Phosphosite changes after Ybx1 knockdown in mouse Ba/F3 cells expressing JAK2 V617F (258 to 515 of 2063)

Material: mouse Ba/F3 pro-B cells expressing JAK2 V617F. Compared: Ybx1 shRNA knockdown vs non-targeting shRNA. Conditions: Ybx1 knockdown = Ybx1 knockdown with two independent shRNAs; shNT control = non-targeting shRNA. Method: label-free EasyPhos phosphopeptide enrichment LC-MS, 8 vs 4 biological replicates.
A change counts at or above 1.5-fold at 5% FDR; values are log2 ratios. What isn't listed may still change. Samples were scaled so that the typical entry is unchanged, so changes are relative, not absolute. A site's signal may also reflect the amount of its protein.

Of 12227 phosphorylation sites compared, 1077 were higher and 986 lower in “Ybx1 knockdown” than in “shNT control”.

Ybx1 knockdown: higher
Gene	Site	Protein id	Protein name	Log2 ratio
Rbm12b2	S376	Q66JV4	RNA-binding protein 12B-B	+1.9
Rere	S656	Q80TZ9	Arginine-glutamic acid dipeptide repeats protein	+1.9
Anp32b	S96	Q9EST5	Acidic leucine-rich nuclear phosphoprotein 32 family member B	+1.9
Coil	S146	Q5SU73	Coilin	+1.9
Sipa1l1	S1087	Q8C0T5	Signal-induced proliferation-associated 1-like protein 1	+1.9
Ncapd3	S1460 and/or S1466	Q6ZQK0	Condensin-2 complex subunit D3	+1.9
Larp1	T842	Q6ZQ58	La-related protein 1	+1.9
Psip1	S118	Q99JF8	PC4 and SFRS1-interacting protein	+1.8
Nek7	T191	Q9ES74	Serine/threonine-protein kinase Nek7	+1.8
Sirt2	S372	Q8VDQ8	NAD-dependent protein deacetylase sirtuin-2	+1.8
Baiap2	S326	Q8BKX1	BAR/IMD domain-containing adapter protein 2	+1.8
Dek	S312	Q7TNV0	Protein DEK	+1.8
Zmynd8	T409	Q3UH28	Zinc finger, MYND-type containing 8	+1.8
Fra10ac1	S248	Q8BP78	Protein FRA10AC1 homolog	+1.8
Mast4	S255	Q811L6	Microtubule-associated serine/threonine-protein kinase 4	+1.8
Bltp1	S3835	A2AAE1	Bridge-like lipid transfer protein family member 1	+1.8
Stim1	S519	P70302	Stromal interaction molecule 1	+1.8
Spag9	S733	Q58A65	C-Jun-amino-terminal kinase-interacting protein 4	+1.8
Rif1	S1027	Q6PR54	Telomere-associated protein RIF1	+1.7
Rps6	S247	P62754	Small ribosomal subunit protein eS6	+1.7
Mga	S604	A2AWL7	MAX gene-associated protein	+1.7
Sltm	S311	Q8CH25	SAFB-like transcription modulator	+1.7
Ilf3	S382	Q9Z1X4	Interleukin enhancer-binding factor 3	+1.7
Mybl2	S411	P48972	Myb-related protein B	+1.7
Pacs1	S527	Q8K212	Phosphofurin acidic cluster sorting protein 1	+1.7
Vasp	S285	P70460	Vasodilator-stimulated phosphoprotein	+1.7
Snap23	S110	O09044	Synaptosomal-associated protein 23	+1.7
Fam117b	S407 and/or S409	Q3U3E2	Protein FAM117B	+1.7
Rps6	S244	P62754	Small ribosomal subunit protein eS6	+1.7
Atrx	S1931	Q61687	Transcriptional regulator ATRX	+1.7
Numa1	T1770	E9Q7G0	Nuclear mitotic apparatus protein 1	+1.7
Sipa1l1	S1629	Q8C0T5	Signal-induced proliferation-associated 1-like protein 1	+1.7
Mcm2	S7	P97310	DNA replication licensing factor MCM2	+1.7
Snx17	S421	Q8BVL3	Sorting nexin-17	+1.7
Znf704	S232	Q9ERQ3	Zinc finger protein 704	+1.7
Rere	S679	Q80TZ9	Arginine-glutamic acid dipeptide repeats protein	+1.7
Sipa1l1	S1626	Q8C0T5	Signal-induced proliferation-associated 1-like protein 1	+1.7
Rab44	T530	Q8CB87	Ras-related protein Rab-44	+1.7
Cic	T2300	Q924A2	Protein capicua homolog	+1.7
Bcl7c	S100	O08664	B-cell CLL/lymphoma 7 protein family member C	+1.7
Mki67	T2045	E9PVX6	Proliferation marker protein Ki-67	+1.6
Ncaph	S78	Q8C156	Condensin complex subunit 2	+1.6
Usp36	S899	B1AQJ2	Ubiquitin carboxyl-terminal hydrolase 36	+1.6
Dennd1b	S560	Q3U1T9	DENN domain-containing protein 1B	+1.6
Asf1a	S166	Q9CQE6	Histone chaperone ASF1A	+1.6
Hdgfl2	S659	Q3UMU9	Hepatoma-derived growth factor-related protein 2	+1.6
Bod1l	S2888	E9Q6J5	Biorientation of chromosomes in cell division protein 1-like 1	+1.6
Cdk4	S300	P30285	Cyclin-dependent kinase 4	+1.6
Anapc1	S680	P53995	Anaphase-promoting complex subunit 1	+1.6
Gripap1	S655	Q8VD04	GRIP1-associated protein 1	+1.6
Gen1	S636	Q8BMI4	Flap endonuclease GEN homolog 1	+1.5
Ubr4	S3111	A2AN08	E3 ubiquitin-protein ligase UBR4	+1.5
Atp8a1	S25	P70704	Phospholipid-transporting ATPase IA	+1.5
Cers2	S341	Q924Z4	Ceramide synthase 2	+1.5
Add1	S600	Q9QYC0	Alpha-adducin	+1.5
Glcci1	T101	Q8K3I9	Glucocorticoid-induced transcript 1 protein	+1.5
Map1s	S660	Q8C052	Microtubule-associated protein 1S	+1.5
Nfkb2	S715	Q9WTK5	Nuclear factor NF-kappa-B p100 subunit	+1.5
Nifk	S253	Q91VE6	MKI67 FHA domain-interacting nucleolar phosphoprotein	+1.5
Srrm2	S1058	Q8BTI8	Serine/arginine repetitive matrix protein 2	+1.5
Frat1	S243 and/or S246	P70339	Proto-oncogene FRAT1	+1.5
Sh3gl1	S288	Q62419	Endophilin-A2	+1.5
Map1s	T659	Q8C052	Microtubule-associated protein 1S	+1.5
Map1a	S2226	Q9QYR6	Microtubule-associated protein 1A	+1.5
Nek7	S195	Q9ES74	Serine/threonine-protein kinase Nek7	+1.5
Topors	S901	Q80Z37	E3 ubiquitin-protein ligase Topors	+1.5
Tfip11	S96 and/or S99	Q9ERA6	Tuftelin-interacting protein 11	+1.5
Dhx29	S198	Q6PGC1	ATP-dependent RNA helicase DHX29	+1.5
Mcm4	S23	P49717	DNA replication licensing factor MCM4	+1.5
Map3k3	S166	Q61084	Mitogen-activated protein kinase kinase kinase 3	+1.4
Rbbp6	S245	P97868	E3 ubiquitin-protein ligase RBBP6	+1.4
Acss2	S267	Q9QXG4	Acetyl-coenzyme A synthetase, cytoplasmic	+1.4
Dennd1b	S557	Q3U1T9	DENN domain-containing protein 1B	+1.4
Srek1ip1	S96	Q4V9W2	Protein SREK1IP1	+1.4
Sltm	S542	Q8CH25	SAFB-like transcription modulator	+1.4
Gripap1	S631	Q8VD04	GRIP1-associated protein 1	+1.4
Tmpo	T298	Q61029	Lamina-associated polypeptide 2, isoforms beta/delta/epsilon/gamma	+1.4
Heca	S265 and/or S269	Q3V1N5	Hdc homolog, cell cycle regulator	+1.4
Fzr1	S151	Q9R1K5	Fizzy-related protein homolog	+1.4
Pacs2	S313	Q3V3Q7	Phosphofurin acidic cluster sorting protein 2	+1.4
Mier1	S371	Q5UAK0	Mesoderm induction early response protein 1	+1.4
Hdgfl2	S174	Q3UMU9	Hepatoma-derived growth factor-related protein 2	+1.4
Rif1	S1681	Q6PR54	Telomere-associated protein RIF1	+1.4
Nusap1	S318 and/or T323	Q9ERH4	Nucleolar and spindle-associated protein 1	+1.4
Ybx3	S52	Q9JKB3	Y-box-binding protein 3	+1.4
Cers4	S349 and/or S350	Q9D6J1	Ceramide synthase 4	+1.4
Mcm4	T7	P49717	DNA replication licensing factor MCM4	+1.4
Rabl6	S637 and/or S638	Q5U3K5	Rab-like protein 6	+1.4
Map7d1	S519	A2AJI0	MAP7 domain-containing protein 1	+1.4
Mcm2	T39	P97310	DNA replication licensing factor MCM2	+1.4
Vipas39	S122	Q8BGQ1	Spermatogenesis-defective protein 39 homolog	+1.4
Bacc1	S145 and/or S149	Q9DCT6	BPTF-associated chromatin complex component 1	+1.4
Sirt1	S531	Q923E4	NAD-dependent protein deacetylase sirtuin-1	+1.4
Incenp	S72	Q9WU62	Inner centromere protein	+1.4
Spen	S2134	Q62504	Msx2-interacting protein	+1.4

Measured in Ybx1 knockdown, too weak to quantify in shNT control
Gene name	Site	Protein id	Name	Replicates detected
Gpatch4	S273	Q3TFK5	G patch domain-containing protein 4	8/8
Oga	S511	Q9EQQ9	Protein O-GlcNAcase	8/8
Zfand6	S115	Q9DCH6	AN1-type zinc finger protein 6	8/8
Axin1	T79	O35625	Axin-1	8/8
Rif1	S401 and/or S405	Q6PR54	Telomere-associated protein RIF1	7/8
Polr2a	S1861	P08775	DNA-directed RNA polymerase II subunit RPB1	8/8
Hirip3	S314	Q8BLH7	HIRA-interacting protein 3	8/8
Slc9a6	S632	A1L3P4	Sodium/hydrogen exchanger 6	7/8
Irs2	T401	P81122	Insulin receptor substrate 2	7/8
Nfx1	T128	B1AY10	Transcriptional repressor NF-X1	7/8
Tceanc2	S91	Q8R2M0	Transcription elongation factor A N-terminal and central domain-containing protein 2	8/8
Arel1	S337	Q8CHG5	Apoptosis-resistant E3 ubiquitin protein ligase 1	7/8
Slc45a4	S413	Q0P5V9	Solute carrier family 45 member 4	7/8
Nfx1	S129	B1AY10	Transcriptional repressor NF-X1	7/8
Mcm3	S160	P25206	DNA replication licensing factor MCM3	7/8
Spc24	S181	Q9D083	Kinetochore protein Spc24	8/8
Atad5	S70	Q4QY64	ATPase family AAA domain-containing protein 5	7/8
Atad5	S1271	Q4QY64	ATPase family AAA domain-containing protein 5	8/8
Sh3bp5l	S49	Q99LH9	SH3 domain-binding protein 5-like	7/8
Epb4.1	S526	A2A842	Protein 4.1	8/8
Bicra	T751	F8VPZ9	BRD4-interacting chromatin-remodeling complex-associated protein	8/8
Hmga1	S8	P17095	High mobility group protein HMG-I/HMG-Y	7/8
Ncoa7	S500	Q6DFV7	Nuclear receptor coactivator 7	8/8
Phf3	S1063	B2RQG2	PHD finger protein 3	8/8
Osbp	S191	Q3B7Z2	Oxysterol-binding protein 1	8/8
Cpsf3	S659	Q9QXK7	Cleavage and polyadenylation specificity factor subunit 3	7/8
Ssrp1	S673	Q08943	FACT complex subunit SSRP1	7/8
Ccdc102a	S26 and/or S28	Q3TMW1	Coiled-coil domain-containing protein 102A	8/8
Cdc25b	S15	P30306	M-phase inducer phosphatase 2	8/8
Srrm2	S1687	Q8BTI8	Serine/arginine repetitive matrix protein 2	7/8
Lrch3	S625	Q8BVU0	DISP complex protein LRCH3	7/8
Klhl9	S603	Q6ZPT1	Kelch-like protein 9	7/8
Zfand3	S124	Q497H0	AN1-type zinc finger protein 3	7/8
Tmc8	S666	Q7TN58	Transmembrane channel-like protein 8	7/8
Dennd1b	S632	Q3U1T9	DENN domain-containing protein 1B	8/8
Cic	S2304	Q924A2	Protein capicua homolog	8/8
Dcaf5	S468	Q80T85	DDB1- and CUL4-associated factor 5	8/8
Dnajc8	S35	Q6NZB0	DnaJ homolog subfamily C member 8	7/8
Zranb2	S279	Q9R020	Zinc finger Ran-binding domain-containing protein 2	7/8
Hspe1	S57	Q64433	10 kDa heat shock protein, mitochondrial	7/8
Phip	S659	Q8VDD9	PH-interacting protein	7/8
Ubr5	S90	Q80TP3	E3 ubiquitin-protein ligase UBR5	8/8
Btaf1	S233	E9QAE3	B-TFIID TATA-box binding protein associated factor 1	7/8
Nbeal2	S1296	Q6ZQA0	Neurobeachin-like protein 2	8/8
Ipmk	S19	Q7TT16	Inositol polyphosphate multikinase	8/8
Ralbp1	S30	Q62172	RalA-binding protein 1	7/8
Cdc25c	S156	P48967	M-phase inducer phosphatase 3	7/8
Gse1	S850	Q3U3C9	Genetic suppressor element 1	7/8
Lrrcc1	T304 and/or S307	Q69ZB0	Leucine-rich repeat and coiled-coil domain-containing protein 1	7/8
Fnip2	S588	Q80TD3	Folliculin-interacting protein 2	8/8
Cdca8	S175 and/or T180	Q8BHX3	Borealin	7/8
Sik2	S587	Q8CFH6	Serine/threonine-protein kinase SIK2	8/8
H1-3	T18	P43277	Histone H1.3	8/8
Bub1b	S535	Q9Z1S0	Mitotic checkpoint serine/threonine-protein kinase BUB1 beta	7/8
Mast2	S14	Q60592	Microtubule-associated serine/threonine-protein kinase 2	7/8
Crem	S284	P27699	cAMP-responsive element modulator	7/8
Crem	S290	P27699	cAMP-responsive element modulator	7/8
Ampd3	S103 and/or S107	O08739	AMP deaminase 3	7/8
Slx4	S996 and/or S1009	Q6P1D7	Structure-specific endonuclease subunit SLX4	7/8
Proser3	S588	Q7TSA6	Proline and serine-rich protein 3	7/8
Pals2	S106 and/or S109	Q9JLB0	Protein PALS2	7/8

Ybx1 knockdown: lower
Gene	Site	Accession	Name	Log2 ratio
Nfil3	S353	O08750	Nuclear factor interleukin-3-regulated protein	-1.8
Smarca4	S695	Q3TKT4	SWI/SNF-related matrix-associated actin-dependent regulator of chromatin subfamily A member 4	-1.8
Ttc7a	S183	Q8BGB2	Tetratricopeptide repeat protein 7A	-1.8
Tex2	S265	Q6ZPJ0	Testis-expressed protein 2	-1.8
Tjp2	S811	Q9Z0U1	Tight junction protein 2	-1.8
Atn1	S881	O35126	Atrophin-1	-1.8
Kmt2a	S2152	P55200	Histone-lysine N-methyltransferase 2A	-1.8
Anln	S293	Q8K298	Anillin	-1.7
Dennd4a	S1151	E9Q8V6	DENN domain containing 4A	-1.7
Cdk14	S123	O35495	Cyclin-dependent kinase 14	-1.7
Zfpm1	S31	O35615	Zinc finger protein ZFPM1	-1.7
Itgax	S912 and/or T919	Q9QXH4	Integrin alpha-X	-1.7
Phf6	S183	Q9D4J7	PHD finger protein 6	-1.7
Eif4b	S406	Q8BGD9	Eukaryotic translation initiation factor 4B	-1.7
Tcof1	T860	O08784	Treacle protein	-1.7
Slain2	S87	Q8CI08	SLAIN motif-containing protein 2	-1.7
Hirip3	S80	Q8BLH7	HIRA-interacting protein 3	-1.7
Acaca	S54 and/or S55	Q5SWU9	Acetyl-CoA carboxylase 1	-1.7
Csf2rb	T792	P26955	Cytokine receptor common subunit beta	-1.7
Fam178a	S68	E9Q839	Protein FAM178A	-1.7
Map1s	S786	Q8C052	Microtubule-associated protein 1S	-1.7
Usp36	S610	B1AQJ2	Ubiquitin carboxyl-terminal hydrolase 36	-1.7
Dcaf1	S978	Q80TR8	DDB1- and CUL4-associated factor 1	-1.6
Mrpl30	S96	Q9D7N6	Large ribosomal subunit protein uL30m	-1.6
Selenbp2	S53	Q63836	Selenium-binding protein 2	-1.6
Daxx	S515	O35613	Death domain-associated protein 6	-1.6
Pom121	S159	Q8K3Z9	Nuclear envelope pore membrane protein POM 121	-1.6
Lpin1	S285	Q91ZP3	Phosphatidate phosphatase LPIN1	-1.6
Rreb1	S1452	Q3UH06	Ras-responsive element-binding protein 1	-1.6
Ttc14	S622	Q9CSP9	Tetratricopeptide repeat protein 14	-1.6
Ece2	T6	Q80Z60-3	Endothelin-converting enzyme 2	-1.6
Nfil3	S301	O08750	Nuclear factor interleukin-3-regulated protein	-1.6
Mcm6	S704	P97311	DNA replication licensing factor MCM6	-1.6
Tmem51	S159	Q99LG1	Transmembrane protein 51	-1.6
Rprd1b	S166	Q9CSU0	Regulation of nuclear pre-mRNA domain-containing protein 1B	-1.6
Gch1	S51	Q05915	GTP cyclohydrolase 1	-1.6
Zc3h11a	S741	Q6NZF1	Zinc finger CCCH domain-containing protein 11A	-1.6
Sec22b	S175	O08547	Vesicle-trafficking protein SEC22b	-1.6
Ktn1	S75	Q61595	Kinectin	-1.6
Relch	S193	Q148V7	RAB11-binding protein RELCH	-1.6
Rcsd1	S126	Q3UZA1	CapZ-interacting protein	-1.6
Abcc1	S916	O35379	Multidrug resistance-associated protein 1	-1.6
Atrx	S1043	Q61687	Transcriptional regulator ATRX	-1.6
Eif3b	S141	Q8JZQ9	Eukaryotic translation initiation factor 3 subunit B	-1.6
Epn1	S472	Q80VP1	Epsin-1	-1.6
Hnrnpul2	S166	Q00PI9	Heterogeneous nuclear ribonucleoprotein U-like protein 2	-1.5
Arap3	S1474	Q8R5G7	Arf-GAP with Rho-GAP domain, ANK repeat and PH domain-containing protein 3	-1.5
Ldb1	T61	P70662	LIM domain-binding protein 1	-1.5
Ppp1r9b	S192	Q6R891	Neurabin-2	-1.5
Csf2rb	T578	P26955	Cytokine receptor common subunit beta	-1.5
Sos1	S1213	Q62245	Son of sevenless homolog 1	-1.5
Rps6ka3	S369	P18654	Ribosomal protein S6 kinase alpha-3	-1.5
Prag1	S720	Q571I4	Inactive tyrosine-protein kinase PRAG1	-1.5
Itgb3bp	S71	Q9CQ82	Centromere protein R	-1.5
Polr1a	S176	O35134	DNA-directed RNA polymerase I subunit RPA1	-1.5
Bnip3	T66	O55003	BCL2/adenovirus E1B 19 kDa protein-interacting protein 3	-1.5
Tmem51	S178	Q99LG1	Transmembrane protein 51	-1.5
Ptpn7	S93	Q8BUM3	Tyrosine-protein phosphatase non-receptor type 7	-1.5
Bin1	S324	O08539	Myc box-dependent-interacting protein 1	-1.5
Ralb	S8	Q9JIW9	Ras-related protein Ral-B	-1.5
P2ry1	S346	P49650	P2Y purinoceptor 1	-1.5
Dnm1l	S616	Q8K1M6	Dynamin-1-like protein	-1.4
Rgs3	S712	Q9DC04	Regulator of G-protein signaling 3	-1.4
Rbmxl1	S329	Q91VM5	RNA binding motif protein, X-linked-like-1	-1.4
Ybx1	S3	P62960	Y-box-binding protein 1	-1.4
Trmt10a	S22	Q8C1Z8	tRNA methyltransferase 10 homolog A	-1.4
Zscan21	S117	Q07231	Zinc finger and SCAN domain-containing protein 21	-1.4
Eya3	S234	P97480	Protein phosphatase EYA3	-1.4
Ppfibp1	S37 and/or S40	Q8C8U0	Liprin-beta-1	-1.4
Srsf9	S194	Q9D0B0	Serine/arginine-rich splicing factor 9	-1.4
Gramd1a	S12	Q8VEF1	Protein Aster-A	-1.4
Tom1	S176	O88746	Target of Myb1 membrane trafficking protein	-1.4
Mybbp1a	S722	Q7TPV4	Myb-binding protein 1A	-1.4
Brd4	S1054	Q9ESU6	Bromodomain-containing protein 4	-1.4
Acaca	S52	Q5SWU9	Acetyl-CoA carboxylase 1	-1.4
Znf687	S271	Q9D2D7	Zinc finger protein 687	-1.4
Hemgn	S380	Q9ERZ0	Hemogen	-1.4
Hapstr1	S212	Q14AM7	HUWE1-associated protein modifying stress responses	-1.4
Arhgef6	S639	Q8K4I3	Rho guanine nucleotide exchange factor 6	-1.4
Abcc1	S915	O35379	Multidrug resistance-associated protein 1	-1.4
Srsf1	S2	Q6PDM2	Serine/arginine-rich splicing factor 1	-1.4
Slc16a6	S319	B1AT66	Monocarboxylate transporter 7	-1.4
Hspa4	S429	Q61316	Heat shock 70 kDa protein 4	-1.4
Atg2b	S484	Q80XK6	Autophagy-related protein 2 homolog B	-1.4
Bcl9l	S972	Q67FY2	B-cell CLL/lymphoma 9-like protein	-1.4
Hdgf	S103	P51859	Hepatoma-derived growth factor	-1.4
Prkd2	S711	Q8BZ03	Serine/threonine-protein kinase D2	-1.4
Csf2rb	S790	P26955	Cytokine receptor common subunit beta	-1.4
Ctdp1	S830	Q7TSG2	RNA polymerase II subunit A C-terminal domain phosphatase	-1.4
Stat5a	Y694	P42230	Signal transducer and activator of transcription 5A	-1.4
Rsrc2	S45	A2RTL5	Arginine/serine-rich coiled-coil protein 2	-1.4
Zc3hav1	S553	Q3UPF5	Zinc finger CCCH-type antiviral protein 1	-1.3
Larp1	T1048	Q6ZQ58	La-related protein 1	-1.3
Anln	S96	Q8K298	Anillin	-1.3

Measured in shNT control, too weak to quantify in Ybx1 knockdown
Gene	Residue	Protein id	Name	Replicates detected
Scaf11	S716	E9PZM7	SR-related CTD-associated factor 11	4/4
Chd8	S1426	Q09XV5	Chromodomain-helicase-DNA-binding protein 8	4/4
Znf592	S573	Q8BHZ4	Zinc finger protein 592	4/4
Top2a	S1444	Q01320	DNA topoisomerase 2-alpha	4/4
Cyb5b	S16	Q9CQX2	Cytochrome b5 type B	4/4
Hk2	S415	O08528	Hexokinase-2	4/4
Sod1	S108	P08228	Superoxide dismutase [Cu-Zn]	4/4
Emsy	S782 and/or S785	Q8BMB0	BRCA2-interacting transcriptional repressor EMSY	4/4